== LOC100382120 – Monodehydroascorbate reductase 1 peroxisomal in Zea mays [C0P4M0] ==

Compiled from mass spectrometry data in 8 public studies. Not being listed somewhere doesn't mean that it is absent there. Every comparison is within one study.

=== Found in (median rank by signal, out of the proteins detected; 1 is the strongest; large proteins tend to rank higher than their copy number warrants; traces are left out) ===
• root; #110 of 1000 (4 studies, 29 to 560)
• root (Zea mays with Herbaspirillum seropedicae); #160 of 1000 (1 study)
• leaf; #660 of 1600 (2 studies, 490 to 830)

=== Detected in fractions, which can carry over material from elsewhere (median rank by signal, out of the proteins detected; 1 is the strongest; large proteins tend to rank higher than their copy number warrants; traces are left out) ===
• root apoplast, apoplastic fluid; #78 of 1200 (1 study)
• leaf, depleted of abundant proteins; #620 of 2100 (1 study)

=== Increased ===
• leaves of popcorn inbred line P2 (high nitrogen use efficiency) at V6 stage; low nitrogen (10% N) vs high nitrogen (100% N): 2.5x (n=3)
• RuBisCO-depleted leaf extracts of maize inbred B73; drought (10 days) vs well-watered, in inbred B73: 3.3x (n=3)

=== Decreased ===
• leaves of popcorn maize seedlings of the osmotic-tolerant inbred line 1824-2; PEG osmotic stress vs control in tolerant line: 1.9x (n=3)
• leaves of popcorn maize seedlings of the osmotic-sensitive inbred line 1877-3; PEG osmotic stress vs control in sensitive line: 1.6x (n=3)